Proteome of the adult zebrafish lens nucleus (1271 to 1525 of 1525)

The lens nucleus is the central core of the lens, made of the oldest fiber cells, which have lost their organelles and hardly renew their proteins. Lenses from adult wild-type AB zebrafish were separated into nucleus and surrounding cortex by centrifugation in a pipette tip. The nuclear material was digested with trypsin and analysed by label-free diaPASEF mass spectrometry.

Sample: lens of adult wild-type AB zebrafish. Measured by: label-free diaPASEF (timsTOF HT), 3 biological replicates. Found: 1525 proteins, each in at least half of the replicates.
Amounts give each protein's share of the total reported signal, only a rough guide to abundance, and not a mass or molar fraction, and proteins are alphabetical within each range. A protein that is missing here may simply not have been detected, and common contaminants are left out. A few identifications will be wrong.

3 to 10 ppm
gene_name	accession	description
abhd12	Q08C93	Lysophosphatidylserine lipase ABHD12
abhd14b	Q7T387	Putative protein-lysine deacylase ABHD14B
acot7	A0A8M2BEP9	Cytosolic acyl coenzyme A thioester hydrolase isoform X1
acsbg2	A0A8M1NJ75	Long-chain-fatty-acid--CoA ligase ACSBG2
adh5l	A0A8M9QAY7	Alcohol dehydrogenase 6
adpgk	A0JML7	ADP-dependent glucokinase
adprm	Q7T291	Manganese-dependent ADP-ribose/CDP-alcohol diphosphatase
afdna	A0A8M9PQ24	Afadin isoform X1
aimp1a	Q0P3U2	Aminoacyl tRNA synthase complex-interacting multifunctional protein 1
ak1	A0A8M2BGJ7	Adenylate kinase isoenzyme 1
akr1b1.1	Q6IQU1	Aldose reductase
akt1	M4MD44	non-specific serine/threonine protein kinase
akt1s1	E7EY34	AKT1 substrate 1 (proline-rich)
aldob	Q8JH71	Fructose-bisphosphate aldolase B
ankrd13d	A0A8M3AHV3	Ankyrin repeat domain-containing protein 13D isoform X1
ap1g1	A0A8M6YZX7	AP-1 complex subunit gamma
ap1s2	Q6P0R9	AP complex subunit sigma
ap3d1	A0A8M3AXP5	AP-3 complex subunit delta-1 isoform X1
apeh	A0A8M6Z7W7	Acylamino-acid-releasing enzyme
apip	Q66I75	Methylthioribulose-1-phosphate dehydratase
apoa1b	A0A0R4IKF0	Apolipoprotein A-I precursor
arhgap1	Q568D8	Arhgap1 protein
arhgap17a	F1R7M1	Rho GTPase-activating protein 17 isoform X1
arhgap23a	A0A8M1RNB3	Rho GTPase-activating protein 23 isoform X1
arih1l	Q6NW85	E3 ubiquitin-protein ligase arih1l
asmt2	A3KNM1	Acetylserotonin O-methyltransferase
aspscr1	Q568S9	Tether containing UBX domain for GLUT4
atg3	Q6PFS7	Ubiquitin-like-conjugating enzyme ATG3
atg5	F1RDC0	Autophagy protein 5
atg7	A0A8M9QHT7	Ubiquitin-like modifier-activating enzyme ATG7
atp6v1f	Q6DRK0	V-type proton ATPase subunit F
atxn3	A0A0R4ITP2	ubiquitinyl hydrolase 1
bag1	A5PLC6	BAG family molecular chaperone regulator 1
baiap2l1b	A0A8M3AYE5	BAI1-associated protein 2-like 1b isoform X1
camk2g1	A0A8M2B2E6	calcium/calmodulin-dependent protein kinase
capn2b	Q504F5	Calpain-2 catalytic subunit
cbr1l	Q9DF44	carbonyl reductase (NADPH)
chmp4b	Q7ZVC4	Charged multivesicular body protein 4b
clgn	Q08BY9	Calmegin
cltb	A0A286Y9F1	Clathrin light chain
cltcl1	A0A8M9QF30	Clathrin heavy chain
cnpy2	Q0V965	Canopy 2
cnrip1a	Q6DBX3	Cannabinoid receptor-interacting protein 1a
cops7a	F6PBL6	COP9 constitutive photomorphogenic homolog subunit 7A
crk	Q6DEM2	Adapter molecule crk
csk	A0JMN4	Tyrosine-protein kinase
csnk1a1	Q8JHE0	non-specific serine/threonine protein kinase
cul5a	F1REN0	Cullin-5
cul9	A0A8M9P7F0	Cullin-9
dctn1b	A0A8M9QFT7	Dynactin subunit 1
dctn3	Q6GQL6	Dynactin 3 (P22)
dctn4	Q561T8	Dynactin subunit 4
ddx1	F1R2L8	ATP-dependent RNA helicase DDX1
dera	Q5XJS7	deoxyribose-phosphate aldolase
dhrs13a.3	Q5U3R4	Dehydrogenase/reductase (SDR family) member 13a, duplicate 3
dip2ba	Q6NVJ5	Disco-interacting protein 2 homolog B-A
dlst	Q7ZVL3	Dihydrolipoyllysine-residue succinyltransferase component of 2-oxoglutarate dehydrogenase complex, mitochondrial
dnajb1b	Q7ZVY8	DnaJ homolog subfamily B member 1
dnm1l	Q7SXN5	Dynamin-1-like protein
dpm1	Q6DEJ9	Dolichol-phosphate mannosyltransferase subunit 1
dpysl5a	Q52PJ7	Collapsin response mediator protein 5.1
dsg2l	A0A8M2BIB6	Desmoglein-2-like protein
dusp23a	Q5RGP5	protein-tyrosine-phosphatase
dync1li2	F1RB89	Dynein light intermediate chain
ecpas	B8A5L1	Ecm29 proteasome adaptor and scaffold
eftud2	A8WFS1	116 kDa U5 small nuclear ribonucleoprotein component
eif2s1a	Q7ZWD3	Eukaryotic translation initiation factor 2 subunit 1
eif6	Q6ZM19	Eukaryotic translation initiation factor 6
enosf1	F1Q510	L-fuconate dehydratase
eppk1	I3ISA6	Epiplakin 1
fam114a1	A0A8M3B814	Protein NOXP20 isoform X1
fam114a2	A0A8M6YX33	Family with sequence similarity 114 member A2
fam171a2a	E7F078	Family with sequence similarity 171 member A2a
fkbp3	Q503C0	peptidylprolyl isomerase
flot1b	Q6TH07	Flotillin
flot2a	Q98TZ8	Flotillin-2a
fto	A0A8M9PKY4	Alpha-ketoglutarate-dependent dioxygenase FTO
fubp1	A0A8M3AZ76	Far upstream element-binding protein 1 isoform X4
gak	A0A8M3B9D0	Cyclin-G-associated kinase isoform X1
ganaba	A0A8M3BA22	Neutral alpha-glucosidase AB
ggps1	A0A8M6Z9I5	Geranylgeranyl diphosphate synthase 1
gipc1	Q6B337	GAIP c-terminus interacting protein 1
gltp	A2BG43	Glycolipid transfer protein
gphna	A0A8M9PE84	Gephyrin isoform X1
grk3	A0A2R8QPB8	G protein-coupled receptor kinase
grk7a	Q49HM9	Rhodopsin kinase grk7a
gspt1	Q68EH0	Eukaryotic peptide chain release factor GTP-binding subunit
gstt1b	Q6PH41	glutathione transferase
gyg1b	Q6IQP1	glycogenin glucosyltransferase
gys1	Q7SYB8	Glycogen [starch] synthase
hadhb	Q7ZTH6	Trifunctional enzyme subunit beta, mitochondrial
hbs1l	F1Q5Z6	HBS1-like protein
hsd3b7	F1QEV3	3 beta-hydroxysteroid dehydrogenase type 7 isoform X1
hspa14	Q5RGE6	Heat shock 70 kDa protein 14
hspa9	Q5XJ12	Stress-70 protein, mitochondrial
hspb2	Q566R8	Heat shock protein beta-2
idh3a	Q6NV33	Isocitrate dehydrogenase
im:7138190	Q567Z4	Uncharacterized protein LOC550588
impa1	Q6DGB2	Inositol-1-monophosphatase
ist1	Q7ZVT1	IST1 homolog
keap1a	Q1ECZ2	Kelch-like ECH-associated protein 1A
klc4	Q568G6	Kinesin light chain 4
kynu	A0A0R4IQY2	Kynureninase
lancl2	A2RUX2	LanC-like protein 2
lars1b	A0A8N7T837	leucine--tRNA ligase
LOC100536777	E7F846	Protein-L-isoaspartate O-methyltransferase domain-containing protein 2-like
lpp	Q7ZU85	LIM domain containing preferred translocation partner in lipoma
lxn	Q5PR40	Latexin precursor
macroh2a2	Q4V914	Core histone macro-H2A
man2c1	A0A8M3B7A6	alpha-mannosidase
map1sa	A0A0R4ISC3	Electromotor neuron-associated protein 1
map2k2b	A0A8M9QDR9	Dual specificity mitogen-activated protein kinase kinase 2
mat1a	Q7ZW04	S-adenosylmethionine synthase
mbnl1	A5YC46	Muscleblind-like protein 1 isoform 2
mccc2	Q6NWI5	methylcrotonoyl-CoA carboxylase
mdh1ab	Q7ZSY2	Malate dehydrogenase
mid2	A0A8M3AHW0	RING-type E3 ubiquitin transferase
mif4gdb	Q5EAQ1	MIF4G domain-containing protein B
mpst	A4QP04	Sulfurtransferase
mtm1	Q32PM3	Myotubularin
mvk	Q5U3I7	Mevalonate kinase
naa15b	A0A0R4I9S5	N(Alpha)-acetyltransferase 15, NatA auxiliary subunit b
naa25	E7FD56	N-alpha-acetyltransferase 25, NatB auxiliary subunit
naa30	F1RAT9	N-alpha-acetyltransferase 30
nap1l4a	A0A2R8Q4J7	Nucleosome assembly protein 1-like 4 isoform X1
nhlrc2	A0A8M3BE96	NHL repeat-containing protein 2
nlrc3l	A0A0R4IY81	NLR family CARD domain-containing protein 3-like isoform X1
nudt2	Q6DG97	Bis(5'-nucleosyl)-tetraphosphatase [asymmetrical]
ogal	A0A0R4IC35	O-GlcNAcase-like
ogdha	A0A8M2BJT5	2-oxoglutarate dehydrogenase complex component E1
oplah	E7F6Z6	5-oxoprolinase
osgin2	A0A8M6YSV8	Oxidative stress-induced growth inhibitor 2
pabpc1b	Q6P3L1	Polyadenylate-binding protein
pafah1b1b	Q803D2	Lissencephaly-1 homolog B
paip1	Q6DBW2	Poly(A)-binding protein-interacting protein 1
pals2a	F1QKE3	Membrane protein, palmitoylated 6a (MAGUK p55 subfamily member 6)
pank4	A0A8M1P4R1	4'-phosphopantetheine phosphatase
pcyt2	Q5XJC6	ethanolamine-phosphate cytidylyltransferase
pdap1b	Q7ZV53	28 kDa heat- and acid-stable phosphoprotein
pdha1a	A0A0R4IT09	Pyruvate dehydrogenase E1 component subunit alpha
pdia6	Q803F3	Protein disulfide-isomerase A6
pdlim5b	Q7ZVC1	PDZ and LIM domain 5 isoform 2
pfdn2	Q1JPY6	Prefoldin subunit 2
pfdn4	F1R0Z8	Prefoldin subunit 4
pgm3	A0A8M9Q5V4	Phosphoacetylglucosamine mutase
phb	A0A8M2BB12	Prohibitin
pip5k1aa	Q503I3	Phosphatidylinositol-4-phosphate 5-kinase type-1 gamma
plaa	Q7SXM2	Phospholipase A-2-activating protein
plcl1	A0A8M1QKN6	Phosphoinositide phospholipase C
ppip5k1a	A0A8M9QD12	Inositol hexakisphosphate and diphosphoinositol-pentakisphosphate kinase
ppp2r2ab	A2BG80	Serine/threonine-protein phosphatase 2A 55 kDa regulatory subunit B
ppp6r2a	Q5RGI5	Protein phosphatase 6, regulatory subunit 2a
prep	Q503E2	Prolyl endopeptidase
prkar1ab	Q567D1	cAMP-dependent protein kinase type I-alpha regulatory subunit
prkcdb	A0A8M9QDJ7	Protein kinase C delta type
prkg1a	A0A8M2B3F1	cGMP-dependent protein kinase
prkra	B0V3F8	Interferon-inducible double-stranded RNA-dependent protein kinase activator A homolog
prmt3	Q566T5	Prmt3 protein
prmt5	Q503E3	Protein arginine N-methyltransferase 5
prr36a	F6P0E6	Mucin-4
psmd4b	Q561Y1	26S proteasome non-ATPase regulatory subunit 4
psmf1	A0A0R4II16	Proteasome inhibitor PI31 subunit
psmg2	Q1LXS2	Proteasome assembly chaperone 2
ptpn11a	Q7ZW17	Tyrosine-protein phosphatase non-receptor type
pudp	Q503F9	Pseudouridine-5'-phosphatase
puf60b	Q6IQE0	Poly(U)-binding-splicing factor PUF60-B
qars1	Q7ZWG7	glutamine--tRNA ligase
rab21	Q08BX0	Ras-related protein Rab-21
rab3db	A0A8M2BFS8	Ras-related protein Rab-3B isoform X1
rab3gap1	Q6NUV0	Rab3 GTPase-activating protein catalytic subunit
rab3gap2	A0A8M6YTS4	Rab3 GTPase-activating protein non-catalytic subunit isoform X1
rab41	A0A2R8QLH1	RAB41, member RAS oncogene family
rabep1	A0A8M2BJA3	Rab GTPase-binding effector protein 1 isoform X1
rabgap1	A0A8M6Z8C5	Rab GTPase-activating protein 1 isoform X1
rabggta	Q08CG5	Geranylgeranyl transferase type-2 subunit alpha
ralba	Q6DC92	small monomeric GTPase
rap1gds1	A0A8M9Q945	Rap1 GTPase-GDP dissociation stimulator 1
rbm4.2	Q803F7	RNA binding motif protein 4 like
ric8a	Q642H7	Chaperone Ric-8A
rpz2	B9VEN1	Rapunzel 2
rtraf	Q7ZUH1	RNA transcription, translation and transport factor protein
ruvbl1	Q8AWW7	RuvB-like 1
ruvbl2	P83571	RuvB-like 2
scfd1	Q8AUT3	Novel vesicle-transport related protein
sdr16c5b	Q7SZ49	Epidermal retinol dehydrogenase 2
sec23a	Q7SZE5	Protein transport protein Sec23A
selenbp1	Q6PHD9	Methanethiol oxidase
septin10	Q568B3	Septin
serbp1b	E7EYQ0	Plasminogen activator inhibitor 1 RNA-binding protein isoform X1
serhl	A2BGU9	Serine hydrolase-like protein
serpinh1b	F1QQ04	Serpin H1
sgta	Q6NXA1	Small glutamine-rich tetratricopeptide repeat co-chaperone alpha
sh3glb1a	A0A8M3AW37	Endophilin-B1
si:dkey-222f8.3	B3DK73	Uridylate-specific endoribonuclease
si:dkeyp-69e1.8	A0A8M2BB16	Si:dkeyp-69e1.8
skic2	F1R881	Helicase SKI2W isoform X1
skic3	E7F2R1	Tetratricopeptide repeat domain 37
slc12a2	A0A0G2KTI4	Solute carrier family 12 member 2
slmapb	A0A8M2B8Z6	Sarcolemma associated protein b isoform X1
smyd5	F1RET2	Protein-lysine N-trimethyltransferase SMYD5
snrpd2	Q567V5	Small nuclear ribonucleoprotein Sm D2
snta1	A0A8M1RLW3	Alpha-1-syntrophin
snx18a	A5PMM5	Sorting nexin
spata20	E7F7E2	Spermatogenesis-associated 20
sqstm1	F1Q5Z8	Sequestosome-1
srp54	Q7ZVN5	Signal recognition particle subunit SRP54
ssb	Q7ZTI0	Lupus La protein
ssr1	Q8AWW3	Translocon-associated protein subunit alpha
stat5a	Q68SP3	Signal transducer and activator of transcription
stk24b	A0A0R4IN78	non-specific serine/threonine protein kinase
stxbp3	A0A8M3AY21	Syntaxin-binding protein 3 isoform X1
tango2	A0A8M2BJ62	Transport and Golgi organization protein 2 homolog isoform X1
taok1a	X1WGA8	non-specific serine/threonine protein kinase
tbc1d17	F1QXN6	TBC1 domain family member 17 isoform X1
tcea2	F1QTS2	Transcription elongation factor
tcp11l1	Q58EK1	T-complex 11 (Mouse)-like 1
tln1	A0A8M9PTJ3	Talin-1 isoform X1
tmem256	Q568J8	Transmembrane protein 256
tmem38b	Q7ZVP8	Trimeric intracellular cation channel type B
tpd52	A0A8M2B6H9	Tumor protein D52 isoform X1
tpd52l1	A0A8M2B812	Tumor protein D53 isoform X1
tpk1	F1RBJ9	Thiamine pyrophosphokinase
tpk2	Q1LYN2	Si:dkey-6n6.2
tpm1	A0A1L6UW63	Tropomyosin 1-1
tpma	P13104	Tropomyosin alpha-1 chain
tpp2	R4GDQ0	Tripeptidyl-peptidase 2
tuba2	Q6P972	Tubulin alpha chain
uba3	Q7ZVX6	NEDD8-activating enzyme E1 catalytic subunit
ubl4a	Q7ZWB2	Ubiquitin-like protein 4A
uchl5	Q6NWL6	Ubiquitin carboxyl-terminal hydrolase
ugdh	A8WGP7	UDP-glucose 6-dehydrogenase
ugp2b	A0A8M1P748	UTP--glucose-1-phosphate uridylyltransferase
upf1	F1RCY6	Regulator of nonsense transcripts 1
usp25	A0A8M3B6G9	ubiquitinyl hydrolase 1
vbp1	Q503D5	Prefoldin subunit 3
vps36	Q7ZVK4	Vacuolar protein-sorting-associated protein 36
wnk3	A0A8M9PTI7	non-specific serine/threonine protein kinase
ybx1	B5DE31	Y-box-binding protein 1
ywhag2	E7F354	14-3-3 protein gamma-1
ywhaqa	Q7ZUM0	14-3-3 protein theta
zc3h15	Q803J8	Zinc finger CCCH domain-containing protein 15
zgc:162816	A0A8M3BDT3	Uncharacterized protein LOC571260 isoform X1
zgc:174895	A8E5P4	adenine phosphoribosyltransferase

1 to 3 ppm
gene	protein_id	protein
aarsd1	Q6DEJ5	Alanyl-tRNA editing protein Aarsd1
cert1b	A0A8M9PQR9	Collagen type IV alpha-3-binding protein isoform X1
ddx17	F1QBS1	RNA helicase
g3bp2b	Q4V942	Uncharacterized protein LOC406683
kpna4	Q7ZVY9	Importin subunit alpha
plekha1b	A0A0R4I9G1	Pleckstrin homology domain-containing family A member 1 isoform X1
psme3	Q7ZU20	Proteasome activator complex subunit 3
slc25a6	B0S730	ADP/ATP translocase
tbce	Q5U378	Tubulin-specific chaperone E
tecrb	A0A8M9QLQ8	very-long-chain enoyl-CoA reductase
trappc13	Q6PBY7	Trafficking protein particle complex subunit 13
wdr26	Q5SP67	WD repeat-containing protein 26